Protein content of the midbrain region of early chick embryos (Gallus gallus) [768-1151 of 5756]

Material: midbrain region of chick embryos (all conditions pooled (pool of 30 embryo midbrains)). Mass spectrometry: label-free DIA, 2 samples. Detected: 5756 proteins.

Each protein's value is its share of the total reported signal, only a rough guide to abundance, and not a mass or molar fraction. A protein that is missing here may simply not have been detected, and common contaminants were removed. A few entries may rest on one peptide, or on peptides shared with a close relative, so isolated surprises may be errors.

| Gene | Accession | Name | Share (ppm) |
| --- | --- | --- | --- |
| ACTN4 | A0A1D5NXS9 | Alpha-actinin-4 | 210 |
| CNOT1 | E1C1B8 | Uncharacterized protein | 210 |
| LSM4 | E1C4H6 | U6 snRNA-associated Sm-like protein LSm4 | 210 |
| DNAJC9 | E1C8S9 | J domain-containing protein | 210 |
| FABP3 | F1NUQ3 | Heart fatty acid binding protein | 210 |
| PSMB3 | E1BYW9 | Proteasome subunit beta | 210 |
| MSH2 | F1NV33 | DNA mismatch repair protein | 210 |
| GCN1 | F1NAK4 | TOG domain-containing protein | 210 |
| COPG2 | A0A1D5PLX0 | Coatomer subunit gamma | 210 |
| TRAP1 | Q5ZMF6 | Uncharacterized protein | 210 |
| TPD52 | Q5ZHP4 | Uncharacterized protein | 210 |
| RTN4 | A0A1D5PPG9 | Reticulon | 210 |
| DYNC1LI1 | Q90828 | Cytoplasmic dynein 1 light intermediate chain 1 | 210 |
| AP1B1 | A0A1D5PXH0 | AP complex subunit beta | 210 |
| FUBP3 | A0A3Q2TU83 | Uncharacterized protein | 210 |
| GMFB | A0A1D5PTE8 | Glia maturation factor | 210 |
| SNX1 | A0A1L1S0C5 | Sorting nexin-1 | 210 |
| EDF1 | Q5ZMC0 | Endothelial differentiation-related factor 1 homolog | 210 |
| GPR4 | E1C4B9 | G_PROTEIN_RECEP_F1_2 domain-containing protein | 210 |
| DNAJB11 | A0A1L1RR91 | J domain-containing protein | 210 |
| NDUFA2 | A0A1D5NVM2 | NADH dehydrogenase [ubiquinone] 1 alpha subcomplex subunit 2 | 210 |
| DDX6 | Q5ZKB9 | Probable ATP-dependent RNA helicase DDX6 | 210 |
| SNRPD1 | A0A1D5PGA0 | Small nuclear ribonucleoprotein Sm D1 | 210 |
| SKP1 | Q5ZKF5 | S-phase kinase-associated protein 1 | 210 |
| CHERP | F1NDZ9 | Uncharacterized protein | 210 |
| GEMIN5 | F1NYJ6 | ANAPC4_WD40 domain-containing protein | 210 |
| SRSF7 | A0A1L1RZD1 | Uncharacterized protein | 210 |
| NHP2 | A0A1D5P1P9 | Ribonucloprotein | 210 |
| UBE2S | A0A3Q2U098 | UBC core domain-containing protein | 210 |
| ETF1 | A0A1L1RX26 | Eukaryotic peptide chain release factor subunit 1 | 210 |
| E1C8P9 | E1C8P9 | Dynein axonemal assembly factor 1 | 210 |
| EIF3G | A0A3Q2UCF3 | Eukaryotic translation initiation factor 3 subunit G | 210 |
| RUVBL1 | F1N8Z4 | RuvB-like helicase | 200 |
| ACAD9 | F1NEF6 | Uncharacterized protein | 200 |
| ALDOB | P07341 | Fructose-bisphosphate aldolase B | 200 |
| SPTBN1 | A0A1D5P797 | Spectrin beta chain | 200 |
| LSM12 | Q5ZML5 | Protein LSM12 | 200 |
| SRRM1 | Q5ZMJ9 | Serine/arginine repetitive matrix protein 1 | 200 |
| CRMP1A | Q71SG4 | Collapsin response mediator protein-1A | 200 |
| SON | A0A3Q2TXG3 | Uncharacterized protein | 200 |
| NCBP1 | Q5ZJZ6 | Nuclear cap-binding protein subunit 1 | 200 |
| GSTO2 | E1BX85 | Glutathione S-transferase omega | 200 |
| NCAPH | A0A1D5P3B2 | Condensin complex subunit 2 | 200 |
| LAMTOR5 | F1NRX4 | Late endosomal/lysosomal adaptor and MAPK and MTOR activator 5 | 200 |
| SNRPA1 | F1NAC8 | LRRcap domain-containing protein | 200 |
| PPP6R3 | Q5F471 | Serine/threonine-protein phosphatase 6 regulatory subunit 3 | 200 |
| VMO1 | P41366 | Vitelline membrane outer layer protein 1 | 200 |
| SEPSECS | Q5F3Q6 | O-phosphoseryl-tRNA(Sec) selenium transferase | 200 |
| P4HA1 | P16924 | Prolyl 4-hydroxylase subunit alpha-1 | 200 |
| PAIP1 | A0A1D5PLN6 | MIF4G domain-containing protein | 200 |
| FBN3 | A0A1D5NW86 | Uncharacterized protein | 200 |
| MSI2 | E1C1R8 | Uncharacterized protein | 200 |
| CPSF6 | Q5ZL34 | Cleavage and polyadenylation specificity factor subunit 6 | 200 |
| TOMM20 | A0A1D5PKT3 | Uncharacterized protein | 200 |
| USP9Y | E1BWJ5 | Ubiquitinyl hydrolase 1 | 200 |
| NSFL1C | Q5ZK10 | NSFL1 cofactor p47 | 200 |
| TACC3 | F1NCL7 | TACC_C domain-containing protein | 200 |
| LUC7L2 | Q5ZLW7 | Uncharacterized protein | 200 |
| APOA1BP | A0A1L1RQQ1 | NAD(P)H-hydrate epimerase | 200 |
| HNRNPDL | Q5ZI72 | Heterogeneous nuclear ribonucleoprotein D-like | 200 |
| TLN2 | A0A1L1RXT6 | Uncharacterized protein | 200 |
| NDUFV2 | A0A1D5PI06 | NADH dehydrogenase [ubiquinone] flavoprotein 2, mitochondrial | 200 |
| PDAP1 | A0A1D5PS70 | PP28 domain-containing protein | 200 |
| MYBBP1A | A0A1D5PUM1 | Uncharacterized protein | 200 |
| XPO1 | A0A1D5P8H7 | Importin N-terminal domain-containing protein | 200 |
| MTA2 | A0A1D5PM61 | Uncharacterized protein | 200 |
| TPD52L2 | A0A1L1RQD7 | Uncharacterized protein | 200 |
| ILKAP | E1BYA9 | PPM-type phosphatase domain-containing protein | 200 |
| NSUN2 | Q5ZLV4 | RNA cytosine-C(5)-methyltransferase NSUN2 | 200 |
| NUDT1 | F7BGT1 | 2-hydroxy-dATP diphosphatase | 200 |
| WDR1 | O93277 | WD repeat-containing protein 1 | 200 |
| LOC107050474 | A0A1D5PP82 | Uncharacterized protein | 200 |
| PDS5A | F1NIQ3 | Sister chromatid cohesion protein PDS5 homolog A | 190 |
| CAT | A0A1D5PPU9 | Catalase | 190 |
| ELMSAN1 | F1P4S4 | Uncharacterized protein | 190 |
| NT5DC1 | E1C3Z6 | Uncharacterized protein | 190 |
| SF3B4 | H9L019 | Uncharacterized protein | 190 |
| LMNB2 | P14732 | Lamin-B2 | 190 |
| RPL21 | R4GIQ2 | 60S ribosomal protein L21 | 190 |
| VTN | E1C7A7 | SMB domain-containing protein | 190 |
| SGTA | A0A1D5PBJ5 | Uncharacterized protein | 190 |
| PPM1G | A0A3Q2UCN9 | PPM-type phosphatase domain-containing protein | 190 |
| DENND5B | A0A1L1RPK6 | Uncharacterized protein | 190 |
| DNMT3B | A0A1D5PJJ1 | DNA (cytosine-5-)-methyltransferase | 190 |
| A0A1D5PVE4 | A0A1D5PVE4 | Helicase_PWI domain-containing protein | 190 |
| LOC107049542 | A0A3Q3AQH7 | Uncharacterized protein | 190 |
| USP14 | E1C4M6 | Ubiquitin carboxyl-terminal hydrolase | 190 |
| RRP12 | Q5ZKD5 | RRP12-like protein | 190 |
| LARP1 | A0A1D5PFY6 | HTH La-type RNA-binding domain-containing protein | 190 |
| MSH6 | A0A1I7Q445 | DNA mismatch repair protein | 190 |
| BAG3 | F1NY41 | Uncharacterized protein | 190 |
| ARCN1 | Q5ZL57 | Coatomer subunit delta | 190 |
| EWSR1 | A0A1D5PWG1 | Uncharacterized protein | 190 |
| DNAJA4 | A0A1D5NYA8 | Uncharacterized protein | 190 |
| GLRX3 | F1NNP6 | Thioredoxin domain-containing protein | 190 |
| UBE2V2 | Q5F3Z3 | Ubiquitin-conjugating enzyme E2 variant 2 | 190 |
| SMN | Q98SU9 | Survival motor neuron protein | 190 |
| ABCF2 | Q5ZM62 | Uncharacterized protein | 190 |
| LMAN1L | A0A1D5NT90 | L-type lectin-like domain-containing protein | 190 |
| LOC107049580 | A0A3Q2UH82 | Uncharacterized protein | 190 |
| VAMP3 | F1P4I3 | V-SNARE coiled-coil homology domain-containing protein | 190 |
| NCAPG | A0A1D5PE93 | Cnd3 domain-containing protein | 190 |
| KHDRBS1 | Q8UUW7 | KH domain-containing, RNA-binding, signal transduction-associated protein 1 | 190 |
| RALA | A0A1D5P1T0 | Small monomeric GTPase | 190 |
| NMD3 | E1BTL9 | 60S ribosomal export protein NMD3 | 190 |
| DYNLRB1 | A0A1D5PH14 | Dynein light chain roadblock | 190 |
| MCM2 | F1NB20 | DNA replication licensing factor MCM2 | 190 |
| RPL37A | P32046 | Large ribosomal subunit protein eL43 | 190 |
| TOP1 | R4GM79 | DNA topoisomerase I | 190 |
| SCCPDH | Q5ZMK3 | Uncharacterized protein | 190 |
| ATP6V1B | P49712 | V-type proton ATPase subunit B | 190 |
| MTA1 | E1C4P2 | Uncharacterized protein | 190 |
| NDUFA8 | A0A1D5P3K4 | NADH dehydrogenase [ubiquinone] 1 alpha subcomplex subunit 8 | 190 |
| GLG1 | Q02391 | Golgi apparatus protein 1 | 190 |
| AP2B1 | A0A1D5P7Y8 | AP complex subunit beta | 190 |
| BDH1A | F1NHH9 | Uncharacterized protein | 180 |
| A0A3Q2U0J4 | A0A3Q2U0J4 | Uncharacterized protein | 180 |
| NIPSNAP3A | R4GJL1 | Uncharacterized protein | 180 |
| ELAVL1 | F1N9I5 | ELAV-like protein | 180 |
| LAP3 | F1NHL4 | Cysteinylglycine-S-conjugate dipeptidase | 180 |
| MRPL12 | A0A1L1RTR9 | Uncharacterized protein | 180 |
| LOC107050883 | A0A3Q2U5K7 | Peptidylprolyl isomerase | 180 |
| NMT1 | A0A1L1RKT0 | Glycylpeptide N-tetradecanoyltransferase | 180 |
| COPG1 | F1NB52 | Coatomer subunit gamma | 180 |
| A0A3Q2UMA0 | A0A3Q2UMA0 | HEAT repeat-containing protein 1 | 180 |
| DLAT | E1C6N5 | Acetyltransferase component of pyruvate dehydrogenase complex | 180 |
| TJP2 | F1NK34 | Uncharacterized protein | 180 |
| PRKAR2A | E1C9H8 | Uncharacterized protein | 180 |
| GRPEL1 | A0A1L1RZU5 | GrpE protein homolog | 180 |
| PFDN2 | R4GME1 | Uncharacterized protein | 180 |
| LOC107049075 | A0A3Q2UAA1 | J domain-containing protein | 180 |
| CARS1 | Q5F408 | Cysteine--tRNA ligase, cytoplasmic | 180 |
| CHCHD3 | A0A1L1RNV8 | Uncharacterized protein | 180 |
| NUTF2 | F1NLL4 | NTF2 domain-containing protein | 180 |
| ATRX | A0A1D5PZA1 | ATP-dependent helicase ATRX | 180 |
| GORASP2 | Q5F353 | Uncharacterized protein | 180 |
| SMARCC1 | A0A1D5PAT5 | Uncharacterized protein | 180 |
| SF3A3 | Q5F387 | Matrin-type domain-containing protein | 180 |
| RIF1 | E1C2U2 | Telomere-associated protein RIF1 | 180 |
| TIA1 | Q800W4 | Cytotoxic granule associated RNA binding protein TIA1 | 180 |
| APOO | F1NNV7 | MICOS complex subunit | 180 |
| SRSF5 | E1BY00 | Uncharacterized protein | 180 |
| DHFR | A3RKL3 | Dihydrofolate reductase | 180 |
| PPIL1 | A0A1D5PW44 | Peptidyl-prolyl cis-trans isomerase | 180 |
| IPO9 | F1NRZ6 | Importin N-terminal domain-containing protein | 180 |
| CTNNBL1 | E1BW50 | DUF1716 domain-containing protein | 180 |
| ADPRHL2 | F1P191 | Uncharacterized protein | 180 |
| PAK1 | E1C3P6 | Non-specific serine/threonine protein kinase | 180 |
| HMGCS1 | P23228 | Hydroxymethylglutaryl-CoA synthase, cytoplasmic | 180 |
| GBF1 | F1NGJ3 | SEC7 domain-containing protein | 180 |
| RPA3 | E1C4C7 | Uncharacterized protein | 180 |
| STK26 | Q5ZMA7 | Protein kinase domain-containing protein | 180 |
| DDI2 | A0A1D5NXK6 | Uncharacterized protein | 180 |
| MTHFD1L | F1NCS6 | Formate--tetrahydrofolate ligase | 180 |
| PLAA | A0A1L1RWJ7 | Uncharacterized protein | 180 |
| ARPC2 | F1P1K3 | Arp2/3 complex 34 kDa subunit | 180 |
| POLDIP3 | Q5F4B6 | RRM domain-containing protein | 180 |
| CAP1 | A0A1D5Q032 | Adenylyl cyclase-associated protein | 180 |
| CRYZ | F1P4I0 | PKS_ER domain-containing protein | 180 |
| ASF1 | Q3C1E9 | Histone chaperone ASF1 | 180 |
| VPS35 | A0A1L1RWX8 | Vacuolar protein sorting-associated protein 35 | 180 |
| PRPSAP1 | E1BYN9 | Pribosyltran_N domain-containing protein | 180 |
| SAFB2 | H9KZ12 | Uncharacterized protein | 180 |
| FKBP3 | A0A1D5P3I6 | Peptidylprolyl isomerase | 180 |
| DR1 | Q5ZMV3 | Protein Dr1 | 170 |
| TJP1 | A0A1D5NWX9 | Uncharacterized protein | 170 |
| PPIH | E1BXG0 | Peptidyl-prolyl cis-trans isomerase | 170 |
| LOC418170 | E1BVD1 | Aldo_ket_red domain-containing protein | 170 |
| SRP19 | F1NQ53 | Uncharacterized protein | 170 |
| LAMTOR1 | A0A3Q2TWF2 | Late endosomal/lysosomal adaptor and MAPK and MTOR activator 1 | 170 |
| LOC107057078 | E1BT93 | Aldedh domain-containing protein | 170 |
| ATG3 | E1C502 | Uncharacterized protein | 170 |
| CTSL | P09648 | Procathepsin L | 170 |
| SNRPGP15 | E1C8V9 | Small nuclear ribonucleoprotein G | 170 |
| VPS29 | Q5ZIL2 | Vacuolar protein sorting-associated protein 29 | 170 |
| LAMB1 | A0A3Q2TWS9 | Laminin subunit beta-1 | 170 |
| FABP7 | Q05423 | Fatty acid-binding protein, brain | 170 |
| SRP54 | E1C6G6 | Signal recognition particle 54 kDa protein | 170 |
| MANF | E1C9J2 | Uncharacterized protein | 170 |
| GPS1 | F1NB10 | PCI domain-containing protein | 170 |
| IDE | A0A1D5P4Q6 | Uncharacterized protein | 170 |
| UQCRB | A0A3Q2UJ64 | Cytochrome b-c1 complex subunit 7 | 170 |
| ASNS | F1NWF6 | Asparagine synthetase [glutamine-hydrolyzing] | 170 |
| RAB11A | Q5ZJN2 | Ras-related protein Rab-11A | 170 |
| A0A3Q2TWG2 | A0A3Q2TWG2 | Helicase C-terminal domain-containing protein | 170 |
| TTLL12 | F1NZA1 | Uncharacterized protein | 170 |
| LUC7L3 | A0A1D5P7P5 | Uncharacterized protein | 170 |
| A0A3Q2U8W3 | A0A3Q2U8W3 | TNase-like domain-containing protein | 170 |
| NIP7 | E1C494 | 60S ribosome subunit biogenesis protein NIP7 homolog | 170 |
| YWHAG | Q5F3W6 | 14-3-3 protein gamma | 170 |
| NAP1L4 | F1P1B7 | Uncharacterized protein | 170 |
| LOC776067 | A0A1L1RLU5 | Uncharacterized protein | 170 |
| CLTCL1 | A0A1D5P650 | Clathrin heavy chain | 170 |
| BCAP31 | A0A1D5NXR2 | Endoplasmic reticulum transmembrane protein | 170 |
| SNRPF | A0A1L1RSB5 | Sm protein F | 170 |
| SMARCB1 | Q5ZK40 | SWI/SNF-related matrix-associated actin-dependent regulator of chromatin subfamily B member 1 | 170 |
| LOC395611 | A0A1D5NT70 | Glutathione transferase | 170 |
| MRPS27 | E1C1P9 | Uncharacterized protein | 170 |
| ANXA6 | P51901 | Annexin A6 | 170 |
| NT5DC2 | A0A1D5PJ03 | Uncharacterized protein | 170 |
| LSM8 | E1BZ75 | U6 snRNA-associated Sm-like protein LSm8 | 170 |
| PPIG | E1C591 | PPIase cyclophilin-type domain-containing protein | 170 |
| FH | Q5ZLD1 | Fumarate hydratase, mitochondrial | 170 |
| NCAM1 | P13590 | Neural cell adhesion molecule 1 | 170 |
| GCAT | F1NBE3 | Aminotran_1_2 domain-containing protein | 170 |
| TRIP13 | E1C6Q1 | Pachytene checkpoint protein 2 homolog | 170 |
| BABAM1 | A0A1D5PFT2 | Uncharacterized protein | 170 |
| POLR2C | E1BV97 | RPOLD domain-containing protein | 170 |
| C5H14orf166 | A0A1D5P7R1 | RNA transcription, translation and transport factor protein | 170 |
| EIF3I | E1C6T8 | Eukaryotic translation initiation factor 3 subunit I | 170 |
| SALL4 | Q5F3B8 | Uncharacterized protein | 170 |
| H3-IX | P84247 | Histone H3.3 | 170 |
| STT3B | E1BTD5 | Dolichyl-diphosphooligosaccharide--protein glycotransferase | 170 |
| RSL1D1 | A0A1D5NWM7 | Uncharacterized protein | 170 |
| NAA50 | A0A1D5NYR0 | N-acetyltransferase domain-containing protein | 170 |
| GNS | F1NI04 | N-acetylglucosamine-6-sulfatase | 170 |
| SMNDC1 | E1BQK7 | Tudor domain-containing protein | 170 |
| NUP205 | E1BV83 | Uncharacterized protein | 170 |
| CHMP4B | Q5ZHP5 | Charged multivesicular body protein 4b | 170 |
| DLST | A0A1D5PQV3 | Dihydrolipoyllysine-residue succinyltransferase component of 2-oxoglutarate dehydrogenase complex, mitochondrial | 170 |
| LMNA | A0A3Q2U596 | Lamin-A | 160 |
| NDUFB4 | R4GJH2 | Complex I-B15 | 160 |
| DRG1 | F1NX13 | Uncharacterized protein | 160 |
| LETM1 | Q5ZK33 | Mitochondrial proton/calcium exchanger protein | 160 |
| HK1 | F1NZJ2 | Hexokinase | 160 |
| LSS | A0A1D5PDR0 | Terpene cyclase/mutase family member | 160 |
| CISD1 | F1NG44 | ZnF_CDGSH domain-containing protein | 160 |
| OPA1 | R4GJ94 | Dynamin-like 120 kDa protein, mitochondrial | 160 |
| ISYNA1 | A0A1D5PY86 | Inositol-3-phosphate synthase | 160 |
| SNAP47 | A0A3Q2TZN1 | Synaptosomal-associated 47 kDa protein | 160 |
| SLK | E1BQV7 | Non-specific serine/threonine protein kinase | 160 |
| COPS8 | A0A1D5P6D2 | COP9 signalosome complex subunit 8 | 160 |
| IMP3 | A0A3Q2U8J0 | Ribosomal_S4 domain-containing protein | 160 |
| A0A3Q2UHT5 | A0A3Q2UHT5 | S-AdoMet_synt_C domain-containing protein | 160 |
| PSMA2 | A0A1D5PHL0 | Proteasome subunit alpha type | 160 |
| TPM1 | P04268 | Tropomyosin alpha-1 chain | 160 |
| HMG14 | P12274 | Non-histone chromosomal protein HMG-14B | 160 |
| MAP2K1 | Q5ZIF0 | Protein kinase domain-containing protein | 160 |
| ACAA2 | A0A1D5PL36 | Uncharacterized protein | 160 |
| CHTOP | A0A1D5P5J0 | FoP_duplication domain-containing protein | 160 |
| CHAF1A | Q5R1T0 | Chromatin assembly factor 1 subunit A | 160 |
| SMU1 | Q5ZME8 | WD40 repeat-containing protein SMU1 | 160 |
| NOC3L | A0A1D5PGG8 | Nucleolar complex protein 3 homolog | 160 |
| SRSF5A | A0A1D5P407 | Serine/arginine-rich splicing factor 5a | 160 |
| POFUT1 | Q8AWB4 | GDP-fucose protein O-fucosyltransferase 1 | 160 |
| SLC2A3 | P28568 | Solute carrier family 2, facilitated glucose transporter member 3 | 160 |
| TOP2A | O42130 | DNA topoisomerase 2-alpha | 160 |
| RAB5B | Q5ZHW4 | Ras-related protein Rab-5B | 160 |
| PSMD7 | F1NR71 | MPN domain-containing protein | 160 |
| GSK3A | A0A3Q2TVV5 | Glycogen synthase kinase-3 beta | 160 |
| DDX23 | A0A1D5PUG6 | RNA helicase | 160 |
| CTBPL | Q5ZMM8 | Uncharacterized protein | 160 |
| F1P4X5 | F1P4X5 | DBC1 domain-containing protein | 160 |
| SLC25A11 | A0A1D5PNK3 | Uncharacterized protein | 160 |
| NOP16 | E1C6R6 | Nucleolar protein 16 | 160 |
| PCID2 | F1NEE3 | CSN12-like protein | 160 |
| VAPA | A0A1L1RPC6 | MSP domain-containing protein | 160 |
| CA2 | P07630 | Carbonic anhydrase 2 | 160 |
| DNMT3A | A0A1D5NTR2 | DNA (cytosine-5-)-methyltransferase | 160 |
| EIF5B | E1BVP1 | Eukaryotic translation initiation factor 5B | 160 |
| BRIX1 | F1NSS7 | Brix domain-containing protein 2 | 160 |
| SAE1 | A0A3Q2TV78 | ThiF domain-containing protein | 160 |
| AIFM1 | A0A1D6UPT4 | Uncharacterized protein | 160 |
| HDAC1 | P56517 | Histone deacetylase 1 | 160 |
| CLPX | F1NA92 | ClpX-type ZB domain-containing protein | 160 |
| NDUFB8 | Q5ZJW2 | NADH dehydrogenase [ubiquinone] 1 beta subcomplex subunit 8, mitochondrial | 160 |
| SNRPE | P62303 | Small nuclear ribonucleoprotein E | 160 |
| SCAMP3 | A0A1D5PCG3 | Secretory carrier-associated membrane protein | 160 |
| ATP2B1 | Q98SH2 | Plasma membrane calcium-transporting ATPase 1 | 160 |
| KTN1 | Q90631 | Kinectin | 160 |
| VIM | A0A1L1RXL9 | Vimentin | 160 |
| PRPF40A | F1NCE3 | Uncharacterized protein | 160 |
| MAD2L1 | A0A1L1RLV7 | HORMA domain-containing protein | 160 |
| SHC1 | A0A1D5NYP8 | SHC-transforming protein 1 | 160 |
| IMP4 | R4GJA5 | Brix domain-containing protein | 160 |
| FAHD2A | A0A1D5P6S2 | FAA_hydrolase domain-containing protein | 160 |
| ADD1 | F1ND55 | Aldolase_II domain-containing protein | 160 |
| GNL3 | F1NLK0 | Guanine nucleotide-binding protein-like 3 | 160 |
| SPTAN1 | P07751 | Spectrin alpha chain, non-erythrocytic 1 | 160 |
| A0A1D5NXB5 | A0A1D5NXB5 | Zinc finger protein 462 | 160 |
| RBM12 | A0A1D5PFX6 | Uncharacterized protein | 160 |
| cpsmb7 | Q7ZT63 | Proteasome subunit beta | 160 |
| UQCRHL | F1NHW5 | Cytochrome b-c1 complex subunit 6 | 160 |
| EDC4 | A0A1D5P1Q3 | Enhancer of mRNA-decapping protein 4 | 160 |
| VCL | P12003 | Vinculin | 160 |
| IPO13 | Q5ZIC8 | Importin-13 | 160 |
| TMED7 | R4GGM5 | GOLD domain-containing protein | 160 |
| LEMD2 | E1C2H4 | LEM domain-containing protein | 160 |
| ENAH | A0A3S5ZPV2 | WH1 domain-containing protein | 160 |
| EIF2B5 | A0A1D5PI21 | eIF-2B GDP-GTP exchange factor subunit epsilon | 160 |
| MCMBP | F1NXK0 | Mini-chromosome maintenance complex-binding protein | 150 |
| ERP44 | E1BSL7 | Thioredoxin domain-containing protein | 150 |
| CWF19L1 | A0A3Q2UBR5 | Uncharacterized protein | 150 |
| ZNF326 | Q5ZJ02 | DBIRD complex subunit ZNF326 | 150 |
| CCDC58 | A0A1L1RZ58 | Coiled-coil domain-containing protein 58 | 150 |
| FTSJ3 | A0A1D5PNW7 | pre-rRNA processing protein FTSJ3 | 150 |
| RPAP3 | Q5ZKQ3 | RNA polymerase II-associated protein 3 | 150 |
| FADD | F1NKQ7 | Uncharacterized protein | 150 |
| SUPT5H | Q5ZI08 | Transcription elongation factor SPT5 | 150 |
| TCERG1 | A0A1D5NTY1 | Uncharacterized protein | 150 |
| PPIF | Q5ZMJ0 | Peptidyl-prolyl cis-trans isomerase | 150 |
| SLC25A22 | A0A1D5PSP0 | Uncharacterized protein | 150 |
| PPP1R7 | A0A1D5P8C5 | LRRcap domain-containing protein | 150 |
| LASP1 | D2Z1L9 | LIM and SH3 domain protein 1 | 150 |
| BCAR3 | Q5ZL03 | GCS light chain | 150 |
| NOL7 | A0A1D5NZZ8 | NUC129 domain-containing protein | 150 |
| USP47 | E1C1R4 | Ubiquitin carboxyl-terminal hydrolase 47 | 150 |
| EPHX2 | A0A1D6UPS7 | AB hydrolase-1 domain-containing protein | 150 |
| CBX3 | A0A1D5PEX8 | Uncharacterized protein | 150 |
| DNPEP | A0A1D5PUA5 | Aspartyl aminopeptidase | 150 |
| UAP1 | A0A1D5PAQ3 | Uncharacterized protein | 150 |
| UBE2E1 | F1P120 | UBC core domain-containing protein | 150 |
| A0A3Q2UE34 | A0A3Q2UE34 | AIRS_C domain-containing protein | 150 |
| NDUFS2 | A0A1D5P3B3 | Complex I-49kD | 150 |
| TMEM70 | Q5ZLJ4 | Transmembrane protein 70, mitochondrial | 150 |
| ZPR1 | F6T844 | Uncharacterized protein | 150 |
| TIMM8A | F1NIC5 | Mitochondrial import inner membrane translocase subunit | 150 |
| SELENOT | Q5ZJN8 | Thioredoxin reductase-like selenoprotein T | 150 |
| NDUFB10 | E1C6C9 | Complex I-PDSW | 150 |
| AGK | A0A1L1RSS5 | Acylglycerol kinase, mitochondrial | 150 |
| IARS2 | Q5ZKA2 | Isoleucine--tRNA ligase, mitochondrial | 150 |
| SAP30BP | E1C8Y2 | Uncharacterized protein | 150 |
| LSM6 | E1C8T5 | Sm domain-containing protein | 150 |
| SLC1A4 | E1BRV6 | Amino acid transporter | 150 |
| A0A3Q2UNJ8 | A0A3Q2UNJ8 | Uncharacterized protein | 150 |
| LOC101748916 | A0A3Q2UCC3 | SER_THR_PHOSPHATASE domain-containing protein | 150 |
| KIF15 | A0A1D5P401 | Kinesin motor domain-containing protein | 150 |
| COX6C | A0A1D5PN05 | COX6C domain-containing protein | 150 |
| ZYX | Q04584 | Zyxin | 150 |
| TARS | A0A1D6UPQ3 | Threonyl-tRNA synthetase | 150 |
| SEC13 | A0A1D5NYF8 | GATOR complex protein SEC13 | 150 |
| PM5 | A0A1D5PJL7 | SpaA domain-containing protein | 150 |
| PSMG2 | E1BZ56 | Proteasome assembly chaperone 2 | 150 |
| A0A3Q2UEQ5 | A0A3Q2UEQ5 | Fission, mitochondrial 1 | 150 |
| DYNLL1 | F1N8L5 | Dynein light chain | 150 |
| CPNE1 | F1NKY6 | Uncharacterized protein | 150 |
| AS3MT | F1NCJ8 | Methyltranfer_dom domain-containing protein | 150 |
| CTSA | A0A1L1RKJ5 | Carboxypeptidase | 150 |
| RAD23A | A0A1D5P2K1 | UV excision repair protein RAD23 | 150 |
| SEPTIN2 | Q5ZMH1 | Septin-2 | 150 |
| PIT54 | A0A1L1S0P1 | Uncharacterized protein | 150 |
| PDS5B | A0A1D5PEL0 | Sister chromatid cohesion protein PDS5 homolog B | 150 |
| SUCLG2 | Q5ZL37 | Succinate--CoA ligase | 150 |
| A0A1D5PHM1 | A0A1D5PHM1 | Septin-type G domain-containing protein | 150 |
| PITPNB | Q5ZIY2 | Uncharacterized protein | 150 |
| ARIH1 | A0A1D5PH50 | RBR-type E3 ubiquitin transferase | 150 |
| IPO7 | F1NBA8 | Importin N-terminal domain-containing protein | 150 |
| ZCCHC11 | E1C6A7 | Uncharacterized protein | 150 |
| PIN4 | F1NCD7 | Peptidyl-prolyl cis-trans isomerase | 150 |
| DNAJA3 | A0A1D5PG45 | Uncharacterized protein | 150 |
| A0A3Q2UDG3 | A0A3Q2UDG3 | eIF-3c_N domain-containing protein | 150 |
| RFC4 | A0A1L1RUB9 | AAA domain-containing protein | 150 |
| NSUN5 | E1C5I8 | SAM_MT_RSMB_NOP domain-containing protein | 150 |
| HSPA14 | E1C2P3 | Heat shock 70 kDa protein 14 | 150 |
| PGM2L1 | F1NAA5 | Uncharacterized protein | 150 |
| NDUFS8 | A0A1D5PE41 | Complex I-23kD | 150 |
| PNPT1 | A0A1D5NZ09 | Polyribonucleotide nucleotidyltransferase | 150 |
| EDC3 | Q5ZLS2 | Enhancer of mRNA-decapping protein 3 | 150 |
| COMT | E1BTA0 | Catechol O-methyltransferase | 140 |
| NUP160 | A0A1D5NV85 | Uncharacterized protein | 140 |
| TIMELESS | A0A1D5NWE2 | TIMELESS domain-containing protein | 140 |
| MACF1 | A0A1D5PAS4 | Uncharacterized protein | 140 |
| PSPC1 | Q5ZK88 | Paraspeckle component 1 | 140 |
| SMC3 | Q8AWB8 | Structural maintenance of chromosomes protein | 140 |
| LARP7 | E1BQG3 | La ribonucleoprotein domain family member 7 | 140 |
| SPTLC1 | E1BQI0 | Aminotran_1_2 domain-containing protein | 140 |
| RCN2 | A0A1D5P5X1 | Uncharacterized protein | 140 |
| BTF3 | H9L166 | Transcription factor BTF3 | 140 |
| AP3B1 | A0A1D5PAF9 | AP-3 complex subunit beta | 140 |
| A0A1D5PDV1 | A0A1D5PDV1 | Transportin 3 | 140 |
| UQCRFS1 | Q5ZLR5 | Cytochrome b-c1 complex subunit Rieske, mitochondrial | 140 |
| LOC420807 | A0A1D5PWR3 | Uncharacterized protein | 140 |
| CBR3 | F1N8Y3 | Carbonyl reductase (NADPH) | 140 |
| DDX42 | Q5F485 | ATP-dependent RNA helicase DDX42 | 140 |
| DYNC1I2 | F1P3C8 | Uncharacterized protein | 140 |
| RBM23 | A0A3Q3A4D8 | Uncharacterized protein | 140 |
| SEC11A | Q5ZMQ3 | Signal peptidase complex catalytic subunit SEC11 | 140 |
| LSM14B | A0A1D5PS81 | Uncharacterized protein | 140 |
| SEC31A | A0A1D5P9Q7 | Protein transport protein Sec31A | 140 |
| SSR1 | F1P4F4 | Translocon-associated protein subunit alpha | 140 |
| H2A-IX | P02263 | Histone H2A-IV | 140 |
| RRM2 | E1BXP4 | Uncharacterized protein | 140 |
| MAP2K4 | A0A1D5NVP0 | Protein kinase domain-containing protein | 140 |
| ECI1 | A0A1D5P3S9 | Uncharacterized protein | 140 |